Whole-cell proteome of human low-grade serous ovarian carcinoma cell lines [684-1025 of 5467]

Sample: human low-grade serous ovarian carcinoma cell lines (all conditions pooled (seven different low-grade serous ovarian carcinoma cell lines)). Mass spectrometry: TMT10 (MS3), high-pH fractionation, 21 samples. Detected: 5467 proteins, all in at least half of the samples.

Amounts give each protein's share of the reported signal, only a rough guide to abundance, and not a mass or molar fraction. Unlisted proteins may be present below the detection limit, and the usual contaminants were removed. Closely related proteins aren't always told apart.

- NADPH:adrenodoxin oxidoreductase, mitochondrial (FDXR) [P22570] [300 ppm]
- Paraspeckle component 1 (PSPC1) [Q8WXF1] [300 ppm]
- Coatomer subunit beta' (COPB2) [P35606] [300 ppm]
- Mesencephalic astrocyte-derived neurotrophic factor (MANF) [P55145] [300 ppm]
- MICOS complex subunit MIC19 (CHCHD3) [Q9NX63] [300 ppm]
- Neutral cholesterol ester hydrolase 1 (NCEH1) [Q6PIU2] [300 ppm]
- Transmembrane emp24 domain-containing protein 10 (TMED10) [P49755] [300 ppm]
- Inositol 1,4,5-trisphosphate-gated calcium channel ITPR3 (ITPR3) [Q14573] [300 ppm]
- Coatomer subunit beta (COPB1) [P53618] [300 ppm]
- Acyl-coenzyme A thioesterase 9, mitochondrial (ACOT9) [Q9Y305] [300 ppm]
- Caprin-1 (CAPRIN1) [Q14444] [300 ppm]
- N-acylneuraminate cytidylyltransferase (CMAS) [Q8NFW8] [300 ppm]
- Ras-related protein Rab-11B (RAB11B) [Q15907] [300 ppm]
- Splicing factor 3A subunit 3 (SF3A3) [Q12874] [300 ppm]
- Protein transport protein Sec24C (SEC24C) [P53992] [300 ppm]
- Lysosome-associated membrane glycoprotein 1 (LAMP1) [P11279] [300 ppm]
- Heterogeneous nuclear ribonucleoprotein A0 (HNRNPA0) [Q13151] [300 ppm]
- Serine/arginine-rich splicing factor 6 (SRSF6) [Q13247] [300 ppm]
- Tropomyosin beta chain (TPM2) [P07951] [300 ppm]
- SUMO-activating enzyme subunit 2 (UBA2) [Q9UBT2] [300 ppm]
- Tropomyosin alpha-3 chain (TPM3) [P06753] [300 ppm]
- Disks large homolog 1 (DLG1) [Q12959] [300 ppm]
- Vesicle-fusing ATPase (NSF) [P46459] [300 ppm]
- Interleukin enhancer-binding factor 2 (ILF2) [Q12905] [290 ppm]
- Large ribosomal subunit protein eL22 (RPL22) [P35268] [290 ppm]
- ATPase inhibitor, mitochondrial (ATP5IF1) [Q9UII2] [290 ppm]
- Hexokinase-1 (HK1) [P19367] [290 ppm]
- Eukaryotic translation initiation factor 2A (EIF2A) [Q9BY44] [290 ppm]
- Clathrin light chain B (CLTB) [P09497] [290 ppm]
- Splicing factor 3A subunit 1 (SF3A1) [Q15459] [290 ppm]
- Cleavage and polyadenylation specificity factor subunit 6 (CPSF6) [Q16630] [290 ppm]
- Small ribosomal subunit protein uS19 (RPS15) [P62841] [290 ppm]
- Metastasis-associated protein MTA2 (MTA2) [O94776] [290 ppm]
- Nuclear autoantigenic sperm protein (NASP) [P49321] [290 ppm]
- Receptor expression-enhancing protein 5 (REEP5) [Q00765] [290 ppm]
- Leucine-rich repeat-containing protein 47 (LRRC47) [Q8N1G4] [290 ppm]
- Methylcrotonoyl-CoA carboxylase beta chain, mitochondrial (MCCC2) [Q9HCC0] [290 ppm]
- SUMO-activating enzyme subunit 1 (SAE1) [Q9UBE0] [290 ppm]
- Signal recognition particle 14 kDa protein (SRP14) [P37108] [290 ppm]
- GrpE protein homolog 1, mitochondrial (GRPEL1) [Q9HAV7] [290 ppm]
- Asparagine--tRNA ligase, cytoplasmic (NARS1) [O43776] [290 ppm]
- Extended synaptotagmin-1 (ESYT1) [Q9BSJ8] [290 ppm]
- Quinone oxidoreductase (CRYZ) [Q08257] [290 ppm]
- Nuclear migration protein nudC (NUDC) [Q9Y266] [290 ppm]
- Electrogenic aspartate/glutamate antiporter SLC25A13, mitochondrial (SLC25A13) [Q9UJS0] [290 ppm]
- Heat shock 70 kDa protein 4L (HSPA4L) [O95757] [290 ppm]
- Vesicular integral-membrane protein VIP36 (LMAN2) [Q12907] [290 ppm]
- U2 small nuclear ribonucleoprotein A' (SNRPA1) [P09661] [290 ppm]
- 28S rRNA (cytosine(4447)-C(5))-methyltransferase (NOP2) [P46087] [290 ppm]
- Malignant T-cell-amplified sequence 1 (MCTS1) [Q9ULC4] [280 ppm]
- Integrin beta-4 (ITGB4) [P16144] [280 ppm]
- NSFL1 cofactor p47 (NSFL1C) [Q9UNZ2] [280 ppm]
- Secernin-1 (SCRN1) [Q12765] [280 ppm]
- Annexin A6 (ANXA6) [P08133] [280 ppm]
- Protein RRP5 homolog (PDCD11) [Q14690] [280 ppm]
- Actin-related protein 2 (ACTR2) [P61160] [280 ppm]
- Flap endonuclease 1 (FEN1) [P39748] [280 ppm]
- 26S proteasome non-ATPase regulatory subunit 7 (PSMD7) [P51665] [280 ppm]
- TAR DNA-binding protein 43 (TARDBP) [Q13148] [280 ppm]
- Transcription factor A, mitochondrial (TFAM) [Q00059] [280 ppm]
- Ras-related protein Rab-5C (RAB5C) [P51148] [280 ppm]
- Mitotic interactor and substrate of PLK1 (MISP) [Q8IVT2] [280 ppm]
- Eukaryotic translation initiation factor 2 subunit 1 (EIF2S1) [P05198] [280 ppm]
- Apoptotic chromatin condensation inducer in the nucleus (ACIN1) [Q9UKV3] [280 ppm]
- DNA topoisomerase 2-beta (TOP2B) [Q02880] [280 ppm]
- Thyroid receptor-interacting protein 6 (TRIP6) [Q15654] [280 ppm]
- Tropomodulin-1 (TMOD1) [P28289] [280 ppm]
- S-phase kinase-associated protein 1 (SKP1) [P63208] [280 ppm]
- Galectin-3-binding protein (LGALS3BP) [Q08380] [280 ppm]
- Exportin-2 (CSE1L) [P55060] [280 ppm]
- Inorganic pyrophosphatase 2, mitochondrial (PPA2) [Q9H2U2] [280 ppm]
- High mobility group protein B3 (HMGB3) [O15347] [280 ppm]
- 3-ketoacyl-CoA thiolase, mitochondrial (ACAA2) [P42765] [270 ppm]
- Glutathione S-transferase kappa 1 (GSTK1) [Q9Y2Q3] [270 ppm]
- Cytosolic acyl coenzyme A thioester hydrolase (ACOT7) [O00154] [270 ppm]
- SRA stem-loop-interacting RNA-binding protein, mitochondrial (SLIRP) [Q9GZT3] [270 ppm]
- Thioredoxin domain-containing protein 17 (TXNDC17) [Q9BRA2] [270 ppm]
- RNA-binding protein 14 (RBM14) [Q96PK6] [270 ppm]
- Calpain-2 catalytic subunit (CAPN2) [P17655] [270 ppm]
- Inverted formin-2 (INF2) [Q27J81] [270 ppm]
- Nucleoside diphosphate kinase A (NME1) [P15531] [270 ppm]
- Acidic leucine-rich nuclear phosphoprotein 32 family member B (ANP32B) [Q92688] [270 ppm]
- Non-histone chromosomal protein HMG-17 (HMGN2) [P05204] [270 ppm]
- Sphingosine-1-phosphate lyase 1 (SGPL1) [O95470] [270 ppm]
- Large ribosomal subunit protein eL37 (RPL37) [P61927] [270 ppm]
- Dynamin-like GTPase OPA1, mitochondrial (OPA1) [O60313] [270 ppm]
- Delta-1-pyrroline-5-carboxylate synthase (ALDH18A1) [P54886] [270 ppm]
- U1 small nuclear ribonucleoprotein 70 kDa (SNRNP70) [P08621] [270 ppm]
- AP-2 complex subunit alpha-1 (AP2A1) [O95782] [270 ppm]
- Far upstream element-binding protein 3 (FUBP3) [Q96I24] [270 ppm]
- Actin-related protein 2/3 complex subunit 1B (ARPC1B) [O15143] [270 ppm]
- Splicing factor 3A subunit 2 (SF3A2) [Q15428] [270 ppm]
- DnaJ homolog subfamily A member 2 (DNAJA2) [O60884] [270 ppm]
- Vesicle-associated membrane protein-associated protein B/C (VAPB) [O95292] [270 ppm]
- Cysteine--tRNA ligase, cytoplasmic (CARS1) [P49589] [270 ppm]
- Peptidyl-prolyl cis-trans isomerase FKBP2 (FKBP2) [P26885] [270 ppm]
- Isocitrate dehydrogenase [NAD] subunit alpha, mitochondrial (IDH3A) [P50213] [270 ppm]
- Adenine phosphoribosyltransferase (APRT) [P07741] [270 ppm]
- Complement component 1 Q subcomponent-binding protein, mitochondrial (C1QBP) [Q07021] [270 ppm]
- Eukaryotic initiation factor 4A-III (EIF4A3) [P38919] [270 ppm]
- Erlin-2 (ERLIN2) [O94905] [270 ppm]
- Small ribosomal subunit protein eS21 (RPS21) [P63220] [260 ppm]
- ATP-dependent DNA helicase Q1 (RECQL) [P46063] [260 ppm]
- Ubiquitin-associated protein 2-like (UBAP2L) [Q14157] [260 ppm]
- Eukaryotic translation initiation factor 3 subunit I (EIF3I) [Q13347] [260 ppm]
- V-type proton ATPase subunit E 1 (ATP6V1E1) [P36543] [260 ppm]
- DAZ-associated protein 1 (DAZAP1) [Q96EP5] [260 ppm]
- ATP-dependent RNA helicase DDX19A (DDX19A) [Q9NUU7] [260 ppm]
- NADH dehydrogenase [ubiquinone] 1 alpha subcomplex subunit 8 (NDUFA8) [P51970] [260 ppm]
- Hepatocyte growth factor-regulated tyrosine kinase substrate (HGS) [O14964] [260 ppm]
- THO complex subunit 4 (ALYREF) [Q86V81] [260 ppm]
- EH domain-containing protein 4 (EHD4) [Q9H223] [260 ppm]
- A-kinase anchor protein 12 (AKAP12) [Q02952] [260 ppm]
- Ribonuclease T2 (RNASET2) [O00584] [260 ppm]
- Platelet-activating factor acetylhydrolase IB subunit beta (PAFAH1B1) [P43034] [260 ppm]
- Ubiquitin-conjugating enzyme E2 variant 2 (UBE2V2) [Q15819] [260 ppm]
- Tubulin-specific chaperone A (TBCA) [O75347] [260 ppm]
- UDP-glucose:glycoprotein glucosyltransferase 1 (UGGT1) [Q9NYU2] [260 ppm]
- Sorting nexin-12 (SNX12) [Q9UMY4] [260 ppm]
- Plastin-2 (LCP1) [P13796] [260 ppm]
- Glycylpeptide N-tetradecanoyltransferase 1 (NMT1) [P30419] [260 ppm]
- Dual specificity mitogen-activated protein kinase kinase 1 (MAP2K1) [Q02750] [260 ppm]
- Catechol O-methyltransferase (COMT) [P21964] [260 ppm]
- Sorcin (SRI) [P30626] [260 ppm]
- Tumor protein D52 (TPD52) [P55327] [260 ppm]
- 6-phosphogluconolactonase (PGLS) [O95336] [250 ppm]
- High mobility group protein HMG-I/HMG-Y (HMGA1) [P17096] [250 ppm]
- NEDD8-conjugating enzyme Ubc12 (UBE2M) [P61081] [250 ppm]
- Serine/arginine-rich splicing factor 3 (SRSF3) [P84103] [250 ppm]
- SAP domain-containing ribonucleoprotein (SARNP) [P82979] [250 ppm]
- GDP-L-fucose synthase (GFUS) [Q13630] [250 ppm]
- 14-3-3 protein beta/alpha (YWHAB) [P31946] [250 ppm]
- Tumor-associated calcium signal transducer 2 (TACSTD2) [P09758] [250 ppm]
- Cleavage and polyadenylation specificity factor subunit 5 (NUDT21) [O43809] [250 ppm]
- 182 kDa tankyrase-1-binding protein (TNKS1BP1) [Q9C0C2] [250 ppm]
- Cytochrome c oxidase subunit 7C, mitochondrial (COX7C) [P15954] [250 ppm]
- Twinfilin-2 (TWF2) [Q6IBS0] [250 ppm]
- Protein scribble homolog (SCRIB) [Q14160] [250 ppm]
- Tyrosine-protein phosphatase non-receptor type 11 (PTPN11) [Q06124] [250 ppm]
- DnaJ homolog subfamily A member 1 (DNAJA1) [P31689] [250 ppm]
- Apoptosis-inducing factor 1, mitochondrial (AIFM1) [O95831] [250 ppm]
- Eukaryotic translation initiation factor 4H (EIF4H) [Q15056] [250 ppm]
- Golgin subfamily B member 1 (GOLGB1) [Q14789] [250 ppm]
- Isoleucine--tRNA ligase, mitochondrial (IARS2) [Q9NSE4] [250 ppm]
- Chloride intracellular channel protein 4 (CLIC4) [Q9Y696] [250 ppm]
- Mitochondrial proton/calcium exchanger protein (LETM1) [O95202] [250 ppm]
- Chromobox protein homolog 3 (CBX3) [Q13185] [250 ppm]
- RNA-binding motif, single-stranded-interacting protein 2 (RBMS2) [Q15434] [240 ppm]
- 116 kDa U5 small nuclear ribonucleoprotein component (EFTUD2) [Q15029] [240 ppm]
- Ubiquitin thioesterase OTUB1 (OTUB1) [Q96FW1] [240 ppm]
- Enhancer of rudimentary homolog (ERH) [P84090] [240 ppm]
- Pre-mRNA-processing factor 19 (PRPF19) [Q9UMS4] [240 ppm]
- Isovaleryl-CoA dehydrogenase, mitochondrial (IVD) [P26440] [240 ppm]
- Protein phosphatase 1 regulatory subunit 12A (PPP1R12A) [O14974] [240 ppm]
- RNA-binding protein 39 (RBM39) [Q14498] [240 ppm]
- eIF5-mimic protein 2 (BZW1) [Q7L1Q6] [240 ppm]
- Elongation factor G, mitochondrial (GFM1) [Q96RP9] [240 ppm]
- Prefoldin subunit 6 (PFDN6) [O15212] [240 ppm]
- Protein phosphatase 1G (PPM1G) [O15355] [240 ppm]
- Acylamino-acid-releasing enzyme (APEH) [P13798] [240 ppm]
- OCIA domain-containing protein 1 (OCIAD1) [Q9NX40] [240 ppm]
- Proteasomal ubiquitin receptor ADRM1 (ADRM1) [Q16186] [240 ppm]
- Putative RNA-binding protein Luc7-like 2 (LUC7L2) [Q9Y383] [240 ppm]
- Laminin subunit alpha-3 (LAMA3) [Q16787] [240 ppm]
- Prefoldin subunit 3 (VBP1) [P61758] [240 ppm]
- Anterior gradient protein 2 homolog (AGR2) [O95994] [240 ppm]
- DNA replication licensing factor MCM4 (MCM4) [P33991] [240 ppm]
- ATP synthase peripheral stalk subunit F6, mitochondrial (ATP5PF) [P18859] [240 ppm]
- Tropomodulin-3 (TMOD3) [Q9NYL9] [240 ppm]
- 3'(2'),5'-bisphosphate nucleotidase 1 (BPNT1) [O95861] [240 ppm]
- ATPase GET3 (GET3) [O43681] [240 ppm]
- Ferritin heavy chain (FTH1) [P02794] [240 ppm]
- Myotrophin (MTPN) [P58546] [240 ppm]
- Plakophilin-2 (PKP2) [Q99959] [240 ppm]
- Leucine-rich repeat flightless-interacting protein 1 (LRRFIP1) [Q32MZ4] [240 ppm]
- Pre-mRNA-processing factor 40 homolog A (PRPF40A) [O75400] [240 ppm]
- tRNA methyltransferase 10 homolog C (TRMT10C) [Q7L0Y3] [240 ppm]
- CD44 antigen (CD44) [P16070] [230 ppm]
- NAD(P)H-hydrate epimerase (NAXE) [Q8NCW5] [230 ppm]
- Glutamine amidotransferase-like class 1 domain-containing protein 3, mitochondrial (GATD3) [P0DPI2] [230 ppm]
- Muscleblind-like protein 1 (MBNL1) [Q9NR56] [230 ppm]
- Purine nucleoside phosphorylase (PNP) [P00491] [230 ppm]
- F-actin-capping protein subunit alpha-1 (CAPZA1) [P52907] [230 ppm]
- Glutamine--fructose-6-phosphate aminotransferase [isomerizing] 1 (GFPT1) [Q06210] [230 ppm]
- Prefoldin subunit 5 (PFDN5) [Q99471] [230 ppm]
- Serine/threonine-protein kinase 24 (STK24) [Q9Y6E0] [230 ppm]
- COP9 signalosome complex subunit 2 (COPS2) [P61201] [230 ppm]
- Cysteine-rich protein 2 (CRIP2) [P52943] [230 ppm]
- NADH-cytochrome b5 reductase 1 (CYB5R1) [Q9UHQ9] [230 ppm]
- 26S proteasome non-ATPase regulatory subunit 9 (PSMD9) [O00233] [230 ppm]
- Programmed cell death protein 5 (PDCD5) [O14737] [230 ppm]
- Endoplasmic reticulum resident protein 44 (ERP44) [Q9BS26] [230 ppm]
- Ataxin-2-like protein (ATXN2L) [Q8WWM7] [230 ppm]
- Dipeptidyl peptidase 3 (DPP3) [Q9NY33] [230 ppm]
- Vacuolar protein sorting-associated protein 29 (VPS29) [Q9UBQ0] [230 ppm]
- Peptidyl-prolyl cis-trans isomerase FKBP1A (FKBP1A) [P62942] [230 ppm]
- ADP/ATP translocase 3 (SLC25A6) [P12236] [230 ppm]
- Sequestosome-1 (SQSTM1) [Q13501] [230 ppm]
- Large ribosomal subunit protein uL15m (MRPL15) [Q9P015] [230 ppm]
- Lipopolysaccharide-responsive and beige-like anchor protein (LRBA) [P50851] [230 ppm]
- BolA-like protein 2 (BOLA2) [Q9H3K6] [230 ppm]
- Proteasome subunit beta type-1 (PSMB1) [P20618] [230 ppm]
- Pyruvate dehydrogenase E1 component subunit alpha, somatic form, mitochondrial (PDHA1) [P08559] [230 ppm]
- Protein FAM3C (FAM3C) [Q92520] [220 ppm]
- DNA damage-binding protein 1 (DDB1) [Q16531] [220 ppm]
- Thymidylate kinase (DTYMK) [P23919] [220 ppm]
- Large ribosomal subunit protein uL11m (MRPL11) [Q9Y3B7] [220 ppm]
- ATP synthase F(0) complex subunit e, mitochondrial (ATP5ME) [P56385] [220 ppm]
- NADPH--cytochrome P450 reductase (POR) [P16435] [220 ppm]
- Cytochrome c oxidase subunit 6C (COX6C) [P09669] [220 ppm]
- Small nuclear ribonucleoprotein Sm D3 (SNRPD3) [P62318] [220 ppm]
- Ras GTPase-activating protein-binding protein 2 (G3BP2) [Q9UN86] [220 ppm]
- Dihydrolipoyllysine-residue acetyltransferase component of pyruvate dehydrogenase complex, mitochondrial (DLAT) [P10515] [220 ppm]
- Splicing factor 3B subunit 4 (SF3B4) [Q15427] [220 ppm]
- H/ACA ribonucleoprotein complex subunit DKC1 (DKC1) [O60832] [220 ppm]
- Scaffold attachment factor B2 (SAFB2) [Q14151] [220 ppm]
- Calpain small subunit 1 (CAPNS1) [P04632] [220 ppm]
- Carbonyl reductase [NADPH] 1 (CBR1) [P16152] [220 ppm]
- Ras-related protein Ral-A (RALA) [P11233] [220 ppm]
- Sepiapterin reductase (SPR) [P35270] [220 ppm]
- Methionine--tRNA ligase, cytoplasmic (MARS1) [P56192] [220 ppm]
- Pre-mRNA-processing-splicing factor 8 (PRPF8) [Q6P2Q9] [220 ppm]
- Transcriptional regulator protein Pur-beta (PURB) [Q96QR8] [220 ppm]
- Aldo-keto reductase family 1 member A1 (AKR1A1) [P14550] [220 ppm]
- Small glutamine-rich tetratricopeptide repeat-containing protein alpha (SGTA) [O43765] [220 ppm]
- Serine/arginine repetitive matrix protein 1 (SRRM1) [Q8IYB3] [220 ppm]
- Monofunctional C1-tetrahydrofolate synthase, mitochondrial (MTHFD1L) [Q6UB35] [220 ppm]
- Ubiquitin carboxyl-terminal hydrolase isozyme L1 (UCHL1) [P09936] [220 ppm]
- Cytoplasmic dynein 1 light intermediate chain 1 (DYNC1LI1) [Q9Y6G9] [220 ppm]
- Membrane-associated progesterone receptor component 1 (PGRMC1) [O00264] [220 ppm]
- Pyrroline-5-carboxylate reductase 2 (PYCR2) [Q96C36] [220 ppm]
- DNA repair protein RAD50 (RAD50) [Q92878] [220 ppm]
- Signal recognition particle subunit SRP54 (SRP54) [P61011] [210 ppm]
- E3 ubiquitin-protein ligase UBR4 (UBR4) [Q5T4S7] [210 ppm]
- Protein mono-ADP-ribosyltransferase PARP4 (PARP4) [Q9UKK3] [210 ppm]
- Adenylate kinase 4, mitochondrial (AK4) [P27144] [210 ppm]
- Double-stranded RNA-binding protein Staufen homolog 1 (STAU1) [O95793] [210 ppm]
- Specifically androgen-regulated gene protein (SARG) [Q9BW04] [210 ppm]
- Mitochondrial inner membrane m-AAA protease component AFG3L2 (AFG3L2) [Q9Y4W6] [210 ppm]
- E3 ubiquitin-protein ligase RNF213 (RNF213) [Q63HN8] [210 ppm]
- Transcriptional activator protein Pur-alpha (PURA) [Q00577] [210 ppm]
- Histone-binding protein RBBP4 (RBBP4) [Q09028] [210 ppm]
- Reticulon-3 (RTN3) [O95197] [210 ppm]
- Hydroxymethylglutaryl-CoA lyase, mitochondrial (HMGCL) [P35914] [210 ppm]
- Multifunctional protein CAD (CAD) [P27708] [210 ppm]
- Splicing factor U2AF 35 kDa subunit (U2AF1) [Q01081] [210 ppm]
- Flavin reductase (NADPH) (BLVRB) [P30043] [210 ppm]
- Ribosomal protein eS27-like (RPS27L) [Q71UM5] [210 ppm]
- Protein Niban 1 (NIBAN1) [Q9BZQ8] [210 ppm]
- Atlastin-3 (ATL3) [Q6DD88] [210 ppm]
- Nuclear ubiquitous casein and cyclin-dependent kinase substrate 1 (NUCKS1) [Q9H1E3] [210 ppm]
- HLA class I histocompatibility antigen, A alpha chain (HLA-A) [P04439] [210 ppm]
- Methylmalonate-semialdehyde/malonate-semialdehyde dehydrogenase [acylating], mitochondrial (ALDH6A1) [Q02252] [210 ppm]
- DNA replication licensing factor MCM3 (MCM3) [P25205] [210 ppm]
- Transcription elongation regulator 1 (TCERG1) [O14776] [210 ppm]
- Heat shock protein 75 kDa, mitochondrial (TRAP1) [Q12931] [210 ppm]
- Constitutive coactivator of PPAR-gamma-like protein 1 (FAM120A) [Q9NZB2] [210 ppm]
- Na(+)/H(+) exchange regulatory cofactor NHE-RF1 (NHERF1) [O14745] [210 ppm]
- Eukaryotic translation initiation factor 3 subunit D (EIF3D) [O15371] [210 ppm]
- Glycogenin-1 (GYG1) [P46976] [210 ppm]
- Cytochrome b-c1 complex subunit 1, mitochondrial (UQCRC1) [P31930] [210 ppm]
- Retinoic acid-induced protein 3 (GPRC5A) [Q8NFJ5] [210 ppm]
- Small COPII coat GTPase SAR1A (SAR1A) [Q9NR31] [210 ppm]
- 4-trimethylaminobutyraldehyde dehydrogenase (ALDH9A1) [P49189] [210 ppm]
- Lysosomal alpha-glucosidase (GAA) [P10253] [210 ppm]
- Medium-chain acyl-CoA ligase ACSF2, mitochondrial (ACSF2) [Q96CM8] [210 ppm]
- Isocitrate dehydrogenase [NAD] subunit beta, mitochondrial (IDH3B) [O43837] [210 ppm]
- NADH-cytochrome b5 reductase 3 (CYB5R3) [P00387] [210 ppm]
- U6 snRNA-associated Sm-like protein LSm6 (LSM6) [P62312] [200 ppm]
- Low molecular weight phosphotyrosine protein phosphatase (ACP1) [P24666] [200 ppm]
- NADH dehydrogenase [ubiquinone] 1 alpha subcomplex subunit 10, mitochondrial (NDUFA10) [O95299] [200 ppm]
- Heme oxygenase 2 (HMOX2) [P30519] [200 ppm]
- Fatty acid CoA ligase Acsl3 (ACSL3) [O95573] [200 ppm]
- U5 small nuclear ribonucleoprotein 200 kDa helicase (SNRNP200) [O75643] [200 ppm]
- NADH dehydrogenase [ubiquinone] iron-sulfur protein 2, mitochondrial (NDUFS2) [O75306] [200 ppm]
- Structural maintenance of chromosomes protein 3 (SMC3) [Q9UQE7] [200 ppm]
- Protein S100-A2 (S100A2) [P29034] [200 ppm]
- Aminoacyl tRNA synthase complex-interacting multifunctional protein 2 (AIMP2) [Q13155] [200 ppm]
- Protein PRRC2C (PRRC2C) [Q9Y520] [200 ppm]
- LIM and senescent cell antigen-like-containing domain protein 1 (LIMS1) [P48059] [200 ppm]
- Signal transducer and activator of transcription 1-alpha/beta (STAT1) [P42224] [200 ppm]
- Elongation factor Ts, mitochondrial (TSFM) [P43897] [200 ppm]
- Serine/arginine repetitive matrix protein 2 (SRRM2) [Q9UQ35] [200 ppm]
- Pyrroline-5-carboxylate reductase 1, mitochondrial (PYCR1) [P32322] [200 ppm]
- Ran-specific GTPase-activating protein (RANBP1) [P43487] [200 ppm]
- CTP synthase 1 (CTPS1) [P17812] [200 ppm]
- Hydroxysteroid dehydrogenase-like protein 2 (HSDL2) [Q6YN16] [200 ppm]
- ATPase family AAA domain-containing protein 3A (ATAD3A) [Q9NVI7] [200 ppm]
- Serine/arginine-rich splicing factor 7 (SRSF7) [Q16629] [200 ppm]
- 14-3-3 protein eta (YWHAH) [Q04917] [200 ppm]
- Transportin-1 (TNPO1) [Q92973] [200 ppm]
- Serpin B6 (SERPINB6) [P35237] [200 ppm]
- ATP synthase peripheral stalk subunit b, mitochondrial (ATP5PB) [P24539] [200 ppm]
- Ras-related protein Rab-14 (RAB14) [P61106] [200 ppm]
- Isoleucine--tRNA ligase, cytoplasmic (IARS1) [P41252] [200 ppm]
- Basigin (BSG) [P35613] [200 ppm]
- Glutamine--tRNA ligase (QARS1) [P47897] [200 ppm]
- Serine/threonine-protein phosphatase 2A catalytic subunit beta isoform (PPP2CB) [P62714] [200 ppm]
- Adapter SH3BGRL (SH3BGRL) [O75368] [200 ppm]
- Guanine nucleotide-binding protein G(I)/G(S)/G(O) subunit gamma-12 (GNG12) [Q9UBI6] [200 ppm]
- ATP-dependent RNA helicase DDX42 (DDX42) [Q86XP3] [200 ppm]
- Myb-binding protein 1A (MYBBP1A) [Q9BQG0] [190 ppm]
- Cytotoxic granule associated RNA binding protein TIA1 (TIA1) [P31483] [190 ppm]
- Thioredoxin domain-containing protein 12 (TXNDC12) [O95881] [190 ppm]
- COP9 signalosome complex subunit 4 (COPS4) [Q9BT78] [190 ppm]
- Glycogen phosphorylase, liver form (PYGL) [P06737] [190 ppm]
- Eukaryotic translation initiation factor 3 subunit B (EIF3B) [P55884] [190 ppm]
- Syntaxin-binding protein 2 (STXBP2) [Q15833] [190 ppm]
- Malectin (MLEC) [Q14165] [190 ppm]
- Astrocytic phosphoprotein PEA-15 (PEA15) [Q15121] [190 ppm]
- Interferon-induced, double-stranded RNA-activated protein kinase (EIF2AK2) [P19525] [190 ppm]
- Unconventional myosin-Id (MYO1D) [O94832] [190 ppm]
- Probable ATP-dependent RNA helicase DDX23 (DDX23) [Q9BUQ8] [190 ppm]
- Cold-inducible RNA-binding protein (CIRBP) [Q14011] [190 ppm]
- AP-3 complex subunit beta-1 (AP3B1) [O00203] [190 ppm]
- Transformer-2 protein homolog beta (TRA2B) [P62995] [190 ppm]
- Ubiquitin carboxyl-terminal hydrolase isozyme L3 (UCHL3) [P15374] [190 ppm]
- RNA-binding protein EWS (EWSR1) [Q01844] [190 ppm]
- Endophilin-A2 (SH3GL1) [Q99961] [190 ppm]
- Cell division cycle and apoptosis regulator protein 1 (CCAR1) [Q8IX12] [190 ppm]
- NADH dehydrogenase [ubiquinone] flavoprotein 2, mitochondrial (NDUFV2) [P19404] [190 ppm]
- Alkyldihydroxyacetonephosphate synthase, peroxisomal (AGPS) [O00116] [190 ppm]
- AH receptor-interacting protein (AIP) [O00170] [190 ppm]
- Phosphatidylinositol-binding clathrin assembly protein (PICALM) [Q13492] [190 ppm]
- Vacuolar protein sorting-associated protein 35 (VPS35) [Q96QK1] [190 ppm]
- Zinc finger CCCH domain-containing protein 15 (ZC3H15) [Q8WU90] [190 ppm]
- 14 kDa phosphohistidine phosphatase (PHPT1) [Q9NRX4] [190 ppm]
- N(G),N(G)-dimethylarginine dimethylaminohydrolase 1 (DDAH1) [O94760] [190 ppm]
- SH3 and PX domain-containing protein 2B (SH3PXD2B) [A1X283] [190 ppm]
- Core histone macro-H2A.2 (MACROH2A2) [Q9P0M6] [190 ppm]
- Xaa-Pro aminopeptidase 1 (XPNPEP1) [Q9NQW7] [190 ppm]
- Cysteine and histidine-rich domain-containing protein 1 (CHORDC1) [Q9UHD1] [180 ppm]
- Kinesin light chain 1 (KLC1) [Q07866] [180 ppm]
- SWI/SNF complex subunit SMARCC2 (SMARCC2) [Q8TAQ2] [180 ppm]
- Splicing factor 3B subunit 3 (SF3B3) [Q15393] [180 ppm]
- Myosin regulatory light chain 12B (MYL12B) [O14950] [180 ppm]
- Brefeldin A-inhibited guanine nucleotide-exchange protein 1 (ARFGEF1) [Q9Y6D6] [180 ppm]
- Pre-mRNA-processing factor 6 (PRPF6) [O94906] [180 ppm]
- Eukaryotic translation initiation factor 4E (EIF4E) [P06730] [180 ppm]
- Quinone oxidoreductase PIG3 (TP53I3) [Q53FA7] [180 ppm]
- PDZ and LIM domain protein 4 (PDLIM4) [P50479] [180 ppm]
- Cytochrome c1, heme protein, mitochondrial (CYC1) [P08574] [180 ppm]